**Pex14 – Peroxisomal membrane protein PEX14 in Rattus norvegicus**

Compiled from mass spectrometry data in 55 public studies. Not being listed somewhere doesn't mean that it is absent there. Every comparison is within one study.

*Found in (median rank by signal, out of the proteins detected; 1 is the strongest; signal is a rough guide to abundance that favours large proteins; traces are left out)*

- spermatocytes | rank 710 of 4300 (1 study)
- spermatids | rank 830 of 4200 (1 study)
- Sertoli cells | rank 1200 of 4400 (1 study)
- spinal cord | rank 1700 of 6200 (3 studies, 1400 to 3300)
- cortical neurons | rank 1600 of 4700 (1 study)
- liver | rank 1400 of 3500 (10 studies, middle half 1400 to 1800)
- R28 cells | rank 1600 of 4200 (1 study)
- primary hepatocytes | rank 1200 of 2200 (1 study)
- cultured neuronal cells | rank 2100 of 6300 (1 study)
- INS-1 832/13 cells | rank 1700 of 3200 (1 study)
- heart | rank 2000 of 4000 (3 studies, 940 to 3400)
- cerebellar white matter | rank 2200 of 4900 (1 study)
- atrial cardiomyocytes | rank 2100 of 4400 (1 study)
- testis | rank 1700 of 2900 (3 studies, 1400 to 2300)
- NR8383 cells | rank 2500 of 6000 (1 study)
- cardiomyocytes | rank 2200 of 4700 (2 studies, 1800 to 2600)
- cerebellum molecular layer | rank 2300 of 5100 (1 study)
- prostate | rank 2000 of 3900 (1 study)
- lung | rank 2900 of 7600 (2 studies, 2400 to 3400)
- brain | rank 2700 of 6100 (2 studies, 1900 to 3500)
- submandibular gland | rank 2500 of 4700 (1 study)
- INS-1 cells | rank 2600 of 5000 (1 study)
- bone marrow mesenchymal stromal cells | rank 3100 of 7300 (1 study)
- hippocampus | rank 2700 of 5200 (6 studies, 2400 to 4000)
- left atrium | rank 3000 of 5600 (1 study)
- trigeminal ganglion | rank 2700 of 4800 (1 study)
- lateral septum | rank 2400 of 3800 (1 study)
- neurointermediate lobe of pituitary | rank 3500 of 7400 (2 studies)
- PC12 cells | rank 2400 of 3600 (1 study)
- left ventricle | rank 3000 of 5400 (1 study)
- kidney | rank 3500 of 7300 (3 studies, 3500 to 4900)
- kidney tubules | rank 3300 of 5900 (1 study)
- glomerulus | rank 3500 of 6200 (1 study)
- right atrium | rank 3400 of 5700 (1 study)
- medial amygdala | rank 3000 of 4500 (1 study)
- right ventricle | rank 3300 of 5300 (1 study)
- heart primordium | rank 4000 of 7200 (1 study)
- primitive heart tube | rank 4000 of 7100 (1 study)
- frontal cortex | rank 3900 of 6700 (1 study)
- INS-1E cells | rank 5400 of 10000 (1 study)

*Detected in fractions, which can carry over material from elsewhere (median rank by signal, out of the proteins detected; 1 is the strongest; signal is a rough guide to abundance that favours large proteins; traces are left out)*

- L6 myoblasts, membranes | rank 1300 of 6200 (1 study)

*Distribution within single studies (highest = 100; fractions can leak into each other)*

- testis 100, lung 47, kidney 44
- angiotumoroids 100, microvascular fragment spheroids 61, tumor cell spheroids 48
- fractions of INS-1E cells: membranes 100, whole 44, nucleus 26

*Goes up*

- angiotumoroids of primary rat breast tumor cells co-cultured with adipose-derived microvascular fragments in low-attachment culture vs spheroids of primary rat breast tumor cells grown in low-attachment culture | angiotumoroid (tumor cells plus microvascular fragments) vs tumor cell spheroid | 2x (n=4)
- angiotumoroids of primary rat breast tumor cells co-cultured with adipose-derived microvascular fragments in low-attachment culture vs spheroids of rat adipose-derived microvascular fragments grown in low-attachment culture | angiotumoroid (tumor cells plus microvascular fragments) vs microvascular fragment spheroid | 1.6x (n=4)
- liver of rats | ZSF1 obese HFpEF vs WKY control | 1.8x (n=5)

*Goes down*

- liver of male Sprague-Dawley rats | pork protein diet vs casein diet | 2x (n=10)

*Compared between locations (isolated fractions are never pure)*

- Rattus norvegicus INS-1E cells | membrane fraction vs total lysate | 1.8x higher (n=3)
- Rattus norvegicus | testis vs kidney | 2.3x higher (n=4)